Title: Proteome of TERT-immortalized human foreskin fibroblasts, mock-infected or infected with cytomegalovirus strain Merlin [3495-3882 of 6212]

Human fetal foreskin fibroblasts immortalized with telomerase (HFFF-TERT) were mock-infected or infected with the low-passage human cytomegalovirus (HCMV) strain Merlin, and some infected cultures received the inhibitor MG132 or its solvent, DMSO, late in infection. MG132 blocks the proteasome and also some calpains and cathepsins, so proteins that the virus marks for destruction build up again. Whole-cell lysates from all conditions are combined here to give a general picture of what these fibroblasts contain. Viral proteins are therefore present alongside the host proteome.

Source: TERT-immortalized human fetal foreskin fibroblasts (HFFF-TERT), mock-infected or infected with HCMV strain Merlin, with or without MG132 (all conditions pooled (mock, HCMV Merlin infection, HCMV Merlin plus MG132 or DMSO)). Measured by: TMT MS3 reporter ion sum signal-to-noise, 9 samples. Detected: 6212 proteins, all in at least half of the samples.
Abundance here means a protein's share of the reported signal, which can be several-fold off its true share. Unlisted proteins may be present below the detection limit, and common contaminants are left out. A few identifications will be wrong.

gene name	organism	share (ppm)	found in
RPS6KA3	Homo sapiens	67	9/9
IPO11	Homo sapiens	67	9/9
LPCAT4	Homo sapiens	67	9/9
SUPT4H1	Homo sapiens	67	9/9
CYLD	Homo sapiens	67	9/9
FRMD4A	Homo sapiens	67	9/9
SGTB	Homo sapiens	67	9/9
CHFR	Homo sapiens	67	9/9
UL148	Human cytomegalovirus	67	9/9
GHITM	Homo sapiens	67	9/9
CD151	Homo sapiens	67	9/9
MAP1LC3B	Homo sapiens	67	9/9
ABRAXAS2	Homo sapiens	67	9/9
WRNIP1	Homo sapiens	67	9/9
ZNRD2	Homo sapiens	67	9/9
TAF1	Homo sapiens	67	9/9
PHPT1	Homo sapiens	67	9/9
BCAM	Homo sapiens	67	9/9
PFDN2	Homo sapiens	67	9/9
ADD3	Homo sapiens	67	9/9
APC	Homo sapiens	67	9/9
CEP250	Homo sapiens	67	9/9
CEP43	Homo sapiens	67	9/9
LXN	Homo sapiens	67	9/9
SLC27A4	Homo sapiens	67	9/9
PRKCI	Homo sapiens	67	9/9
PDLIM2	Homo sapiens	67	9/9
BRD3	Homo sapiens	67	9/9
TMX4	Homo sapiens	67	9/9
RFC3	Homo sapiens	67	9/9
SRP19	Homo sapiens	66	9/9
CORO7	Homo sapiens	66	9/9
SAMD9L	Homo sapiens	66	9/9
POLR1E	Homo sapiens	66	9/9
AP3S1	Homo sapiens	66	9/9
MRPL22	Homo sapiens	66	9/9
YJU2	Homo sapiens	66	9/9
LGMN	Homo sapiens	66	9/9
TUBGCP3	Homo sapiens	66	9/9
PMVK	Homo sapiens	66	9/9
SSU72	Homo sapiens	66	9/9
ERCC6L	Homo sapiens	66	9/9
TST	Homo sapiens	66	9/9
AUP1	Homo sapiens	66	9/9
RNASEH2A	Homo sapiens	66	9/9
PQBP1	Homo sapiens	66	9/9
GPNMB	Homo sapiens	66	9/9
VWA5A	Homo sapiens	66	6/9
STING1	Homo sapiens	66	9/9
CCDC12	Homo sapiens	66	9/9
WDR55	Homo sapiens	66	9/9
SDE2	Homo sapiens	66	9/9
ODF2	Homo sapiens	66	9/9
GALM	Homo sapiens	66	6/9
PPP1CA	Homo sapiens	66	9/9
GAA	Homo sapiens	66	9/9
FER	Homo sapiens	66	9/9
CNRIP1	Homo sapiens	66	6/9
NDUFAF1	Homo sapiens	66	9/9
IKBKG	Homo sapiens	66	9/9
RCOR3	Homo sapiens	66	9/9
ATG3	Homo sapiens	66	9/9
HSPA14	Homo sapiens	66	9/9
TRIM4	Homo sapiens	66	9/9
UL102	Human cytomegalovirus	66	9/9
ANAPC10	Homo sapiens	66	9/9
HEXIM1	Homo sapiens	66	9/9
MED29	Homo sapiens	66	9/9
MAN1A1	Homo sapiens	66	9/9
SMARCD2	Homo sapiens	66	9/9
ZNHIT6	Homo sapiens	65	9/9
SNTB1	Homo sapiens	65	9/9
RANBP9	Homo sapiens	65	9/9
ATRN	Homo sapiens	65	9/9
SURF6	Homo sapiens	65	9/9
RNF167	Homo sapiens	65	9/9
FAM3A	Homo sapiens	65	9/9
PGM5	Homo sapiens	65	9/9
DDX31	Homo sapiens	65	9/9
RAB5A	Homo sapiens	65	6/9
PTER	Homo sapiens	65	9/9
C4B	Homo sapiens	65	9/9
B4GALT4	Homo sapiens	65	9/9
STX17	Homo sapiens	65	9/9
CPNE2	Homo sapiens	65	9/9
CDYL	Homo sapiens	65	9/9
NIF3L1	Homo sapiens	65	9/9
EDRF1	Homo sapiens	65	9/9
NOC4L	Homo sapiens	65	9/9
SEPTIN6	Homo sapiens	65	6/9
PPP1R3D	Homo sapiens	65	9/9
HPS5	Homo sapiens	65	9/9
CUL7	Homo sapiens	65	9/9
UL47	Human cytomegalovirus	65	9/9
NENF	Homo sapiens	65	9/9
EPB41L5	Homo sapiens	65	9/9
RAB2A	Homo sapiens	65	9/9
SEC14L1	Homo sapiens	65	9/9
TEFM	Homo sapiens	65	9/9
HDAC3	Homo sapiens	65	9/9
NEDD4	Homo sapiens	65	9/9
SH2D4A	Homo sapiens	65	6/9
CLNS1A	Homo sapiens	65	9/9
ASAP2	Homo sapiens	65	9/9
GMPPB	Homo sapiens	65	9/9
WLS	Homo sapiens	65	9/9
PPIC	Homo sapiens	65	9/9
MB21D2	Homo sapiens	65	9/9
RAP1A	Homo sapiens	65	9/9
MRPL41	Homo sapiens	65	9/9
PPM1A	Homo sapiens	65	9/9
ROBO1	Homo sapiens	65	9/9
SECISBP2L	Homo sapiens	65	9/9
ZNF830	Homo sapiens	64	9/9
KLHDC4	Homo sapiens	64	9/9
CCS	Homo sapiens	64	9/9
MRPL47	Homo sapiens	64	9/9
PIK3R3	Homo sapiens	64	9/9
SHC1	Homo sapiens	64	9/9
AP5Z1	Homo sapiens	64	9/9
VPS13A	Homo sapiens	64	9/9
SPATS2	Homo sapiens	64	9/9
PIN1	Homo sapiens	64	9/9
CD2BP2	Homo sapiens	64	9/9
RSRC1	Homo sapiens	64	9/9
NAA16	Homo sapiens	64	9/9
ANTXR1	Homo sapiens	64	9/9
UL119/UL118	Human cytomegalovirus	64	9/9
SDF2L1	Homo sapiens	64	9/9
HMCES	Homo sapiens	64	9/9
PPP6C	Homo sapiens	64	9/9
HSPBP1	Homo sapiens	64	9/9
NEGR1	Homo sapiens	64	9/9
CDC42EP3	Homo sapiens	64	9/9
ANAPC1	Homo sapiens	64	9/9
PRTFDC1	Homo sapiens	64	9/9
SMNDC1	Homo sapiens	64	9/9
GPHN	Homo sapiens	64	9/9
C11orf54	Homo sapiens	63	9/9
PTPN9	Homo sapiens	63	9/9
LDAH	Homo sapiens	63	9/9
USE1	Homo sapiens	63	9/9
PPP2R3A	Homo sapiens	63	9/9
BRD2	Homo sapiens	63	9/9
KDM5B	Homo sapiens	63	9/9
SH3BP1	Homo sapiens	63	9/9
RNF220	Homo sapiens	63	9/9
PTRH2	Homo sapiens	63	9/9
USP36	Homo sapiens	63	9/9
PTRHD1	Homo sapiens	63	9/9
ATP6V0A1	Homo sapiens	63	9/9
YPEL5	Homo sapiens	63	9/9
ARHGEF6	Homo sapiens	63	9/9
FGD4	Homo sapiens	63	9/9
WDR47	Homo sapiens	63	9/9
ASMTL	Homo sapiens	63	9/9
NDUFA13	Homo sapiens	63	6/9
DCP1B	Homo sapiens	63	9/9
TIMM9	Homo sapiens	63	9/9
BMERB1	Homo sapiens	63	9/9
CWF19L2	Homo sapiens	63	9/9
UBE2G2	Homo sapiens	63	9/9
FKBP1A	Homo sapiens	63	9/9
MRPS25	Homo sapiens	63	9/9
MRPS16	Homo sapiens	63	9/9
MGA	Homo sapiens	63	9/9
LSM7	Homo sapiens	63	9/9
LRRC8A	Homo sapiens	63	9/9
DENND4A	Homo sapiens	63	9/9
UBXN1	Homo sapiens	63	9/9
ACE	Homo sapiens	63	9/9
DCTN6	Homo sapiens	63	9/9
UL117	Human cytomegalovirus	63	9/9
ATP1B1	Homo sapiens	63	9/9
PRORP	Homo sapiens	63	9/9
ODR4	Homo sapiens	63	9/9
ATP5IF1	Homo sapiens	63	9/9
EMSY	Homo sapiens	63	9/9
ARHGEF40	Homo sapiens	63	9/9
ASCC1	Homo sapiens	63	9/9
RAPGEF6	Homo sapiens	62	9/9
ANKMY2	Homo sapiens	62	9/9
CNOT4	Homo sapiens	62	9/9
CAMLG	Homo sapiens	62	9/9
YIPF4	Homo sapiens	62	9/9
SNRNP27	Homo sapiens	62	9/9
MTMR12	Homo sapiens	62	9/9
GYG1	Homo sapiens	62	9/9
SIK2	Homo sapiens	62	9/9
TMEM167A	Homo sapiens	62	9/9
TFCP2	Homo sapiens	62	9/9
CBS	Homo sapiens	62	9/9
CIZ1	Homo sapiens	62	9/9
MAP1LC3A	Homo sapiens	62	6/9
EVI5	Homo sapiens	62	9/9
DPP7	Homo sapiens	62	9/9
NUCKS1	Homo sapiens	62	9/9
COPS7B	Homo sapiens	62	9/9
NR2C2	Homo sapiens	62	9/9
RIDA	Homo sapiens	62	9/9
ACTR3B	Homo sapiens	62	9/9
PRXL2A	Homo sapiens	62	9/9
LTV1	Homo sapiens	62	9/9
IFT80	Homo sapiens	62	9/9
ATG4B	Homo sapiens	62	9/9
MRPL50	Homo sapiens	62	9/9
VRK2	Homo sapiens	62	9/9
VPS37B	Homo sapiens	62	9/9
HIF1AN	Homo sapiens	62	9/9
MPC2	Homo sapiens	62	9/9
APOE	Homo sapiens	62	9/9
AAAS	Homo sapiens	62	9/9
DEGS1	Homo sapiens	61	9/9
MET	Homo sapiens	61	9/9
GNL1	Homo sapiens	61	9/9
FAR1	Homo sapiens	61	9/9
SFRP1	Homo sapiens	61	9/9
ITGA6	Homo sapiens	61	9/9
RGS10	Homo sapiens	61	9/9
FAHD1	Homo sapiens	61	9/9
INTS12	Homo sapiens	61	9/9
PAM	Homo sapiens	61	9/9
NUDT19	Homo sapiens	61	9/9
ARMC9	Homo sapiens	61	9/9
RBBP9	Homo sapiens	61	6/9
DNAJB6	Homo sapiens	61	9/9
ARPIN	Homo sapiens	61	9/9
GRHPR	Homo sapiens	61	9/9
TXNRD2	Homo sapiens	61	9/9
USP28	Homo sapiens	61	9/9
UFSP2	Homo sapiens	61	9/9
UQCC1	Homo sapiens	61	9/9
WDR75	Homo sapiens	61	9/9
GREM1	Homo sapiens	61	9/9
DCAF1	Homo sapiens	61	9/9
METTL1	Homo sapiens	61	9/9
FLAD1	Homo sapiens	61	9/9
NCOA4	Homo sapiens	61	9/9
EIF4E2	Homo sapiens	61	9/9
LCMT1	Homo sapiens	61	9/9
RRP9	Homo sapiens	61	9/9
ATP5MG	Homo sapiens	61	9/9
OCIAD1	Homo sapiens	61	9/9
MCU	Homo sapiens	61	9/9
MRPL4	Homo sapiens	61	9/9
GNPNAT1	Homo sapiens	61	9/9
UEVLD	Homo sapiens	61	9/9
PRPF38A	Homo sapiens	61	9/9
RNF113A	Homo sapiens	61	9/9
PTTG1IP	Homo sapiens	61	9/9
APTX	Homo sapiens	61	9/9
GMNN	Homo sapiens	61	9/9
USP34	Homo sapiens	61	9/9
UBE2S	Homo sapiens	61	9/9
EPB41	Homo sapiens	61	9/9
UL35	Human cytomegalovirus	60	9/9
PLAUR	Homo sapiens	60	9/9
FBXL18	Homo sapiens	60	9/9
SULF1	Homo sapiens	60	9/9
TRAPPC11	Homo sapiens	60	9/9
ANP32E	Homo sapiens	60	9/9
WIPI2	Homo sapiens	60	9/9
L2HGDH	Homo sapiens	60	9/9
COL11A1	Homo sapiens	60	9/9
MTMR10	Homo sapiens	60	9/9
SIAE	Homo sapiens	60	9/9
LAMTOR2	Homo sapiens	60	9/9
PRKAR1B	Homo sapiens	60	9/9
FMR1	Homo sapiens	60	9/9
ATF2	Homo sapiens	60	9/9
TSC1	Homo sapiens	60	9/9
UL16	Human cytomegalovirus	60	9/9
STXBP2	Homo sapiens	60	9/9
USP25	Homo sapiens	60	9/9
PSMF1	Homo sapiens	60	9/9
HTRA1	Homo sapiens	60	9/9
PLA2G4A	Homo sapiens	60	9/9
MAK16	Homo sapiens	60	9/9
CTBS	Homo sapiens	60	9/9
PCBP4	Homo sapiens	60	9/9
BCAT1	Homo sapiens	60	9/9
GALE	Homo sapiens	60	9/9
VPS28	Homo sapiens	60	9/9
POLDIP2	Homo sapiens	60	9/9
UBP1	Homo sapiens	60	9/9
QNG1	Homo sapiens	60	9/9
EXTL2	Homo sapiens	60	9/9
FOXK1	Homo sapiens	60	9/9
SLC16A3	Homo sapiens	60	9/9
MED20	Homo sapiens	59	9/9
MYPN	Homo sapiens	59	9/9
ITM2C	Homo sapiens	59	9/9
RNF25	Homo sapiens	59	9/9
AGPAT4	Homo sapiens	59	9/9
SRPK2	Homo sapiens	59	9/9
DIPK2A	Homo sapiens	59	9/9
MAPK8	Homo sapiens	59	9/9
POLD3	Homo sapiens	59	9/9
NAXE	Homo sapiens	59	9/9
DHPS	Homo sapiens	59	9/9
FTSJ1	Homo sapiens	59	9/9
RRP8	Homo sapiens	59	9/9
MID1	Homo sapiens	59	9/9
HACD1	Homo sapiens	59	9/9
FCHSD2	Homo sapiens	59	9/9
NDUFA8	Homo sapiens	59	9/9
MAN1A2	Homo sapiens	59	9/9
CYB5B	Homo sapiens	59	9/9
INPP4B	Homo sapiens	59	9/9
COMMD6	Homo sapiens	59	9/9
DNAJA3	Homo sapiens	59	9/9
PEX19	Homo sapiens	59	9/9
MARCHF5	Homo sapiens	59	9/9
SEC22A	Homo sapiens	59	6/9
HSD17B6	Homo sapiens	59	9/9
ZEB1	Homo sapiens	59	9/9
MRPL33	Homo sapiens	59	9/9
SLFN11	Homo sapiens	59	9/9
IPO8	Homo sapiens	59	9/9
PIP4P1	Homo sapiens	59	9/9
MRPS23	Homo sapiens	59	9/9
RAB21	Homo sapiens	58	9/9
CFAP298	Homo sapiens	58	9/9
CAPN5	Homo sapiens	58	9/9
ARL8A	Homo sapiens	58	9/9
DOCK6	Homo sapiens	58	9/9
RPUSD2	Homo sapiens	58	9/9
SMG6	Homo sapiens	58	9/9
IMP4	Homo sapiens	58	9/9
URB2	Homo sapiens	58	9/9
PAWR	Homo sapiens	58	9/9
SGSH	Homo sapiens	58	9/9
UBE2K	Homo sapiens	58	9/9
PPFIBP2	Homo sapiens	58	9/9
OTUD7B	Homo sapiens	58	9/9
RPP40	Homo sapiens	58	9/9
KAT2A	Homo sapiens	58	9/9
S100A16	Homo sapiens	58	9/9
PPCS	Homo sapiens	58	9/9
MACO1	Homo sapiens	58	9/9
GPATCH4	Homo sapiens	58	9/9
LSM14A	Homo sapiens	58	9/9
GMPR2	Homo sapiens	58	9/9
ATG2B	Homo sapiens	58	9/9
MORF4L1	Homo sapiens	58	9/9
PTEN	Homo sapiens	58	9/9
MARCKSL1	Homo sapiens	58	9/9
PLSCR1	Homo sapiens	58	9/9
ICAM5	Homo sapiens	58	9/9
POLR1C	Homo sapiens	58	9/9
TBC1D13	Homo sapiens	58	9/9
RLIG1	Homo sapiens	58	9/9
PTPRS	Homo sapiens	58	9/9
TNFAIP2	Homo sapiens	58	9/9
MIX23	Homo sapiens	58	9/9
LONP2	Homo sapiens	58	9/9
DSN1	Homo sapiens	57	9/9
LRIF1	Homo sapiens	57	9/9
CAB39	Homo sapiens	57	9/9
IGBP1	Homo sapiens	57	9/9
UROD	Homo sapiens	57	9/9
SLC5A6	Homo sapiens	57	9/9
TGFB1	Homo sapiens	57	9/9
RAB4B	Homo sapiens	57	9/9
AGA	Homo sapiens	57	9/9
NLE1	Homo sapiens	57	9/9
KIAA0319L	Homo sapiens	57	9/9
SDF2	Homo sapiens	57	9/9
GMPPA	Homo sapiens	57	9/9
NEK1	Homo sapiens	57	9/9
MRRF	Homo sapiens	57	9/9
TXLNG	Homo sapiens	57	9/9
NCK2	Homo sapiens	57	9/9
TOMM22	Homo sapiens	57	9/9
TRX1	Human cytomegalovirus	57	9/9
ACY1	Homo sapiens	57	9/9
CASP7	Homo sapiens	57	9/9
SRSF6	Homo sapiens	57	9/9
APAF1	Homo sapiens	57	9/9
DENND3	Homo sapiens	57	9/9
SCO1	Homo sapiens	57	9/9
PLPP3	Homo sapiens	57	9/9
TBX3	Homo sapiens	57	9/9
MBD1	Homo sapiens	57	9/9
TXNL4A	Homo sapiens	57	9/9
PCCB	Homo sapiens	57	9/9
ARMCX1	Homo sapiens	57	9/9
MTX2	Homo sapiens	57	9/9